## TG 16:0_16:0_23:0

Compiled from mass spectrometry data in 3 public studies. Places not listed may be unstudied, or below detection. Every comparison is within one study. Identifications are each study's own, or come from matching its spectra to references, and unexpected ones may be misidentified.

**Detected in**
skeletal muscle (Danio rerio) | 1 study
blood plasma (Mus musculus) | 1 study

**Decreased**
adipose tissue of wild-caught male Mozambique tilapia from Loskop Dam; pansteatitis vs healthy, in males: 2.9x (n=9)